Title: CYP72A13 (Cytochrome P450 72A13), Arabidopsis thaliana

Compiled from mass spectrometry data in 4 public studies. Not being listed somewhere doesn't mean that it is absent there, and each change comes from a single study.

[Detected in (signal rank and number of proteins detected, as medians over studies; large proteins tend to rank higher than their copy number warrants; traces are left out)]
- seed: #2900 of 7800 (1 study)
- whole plant: #4700 of 8300 (2 studies, 3700 to 5800)

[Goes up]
- Cvi-0 vs Col-0, imbibed seeds, monosomal fraction, in seeds of Arabidopsis thaliana accession Cvi-0 vs seeds of Arabidopsis thaliana accession Col-0: 3.8-fold (n=3)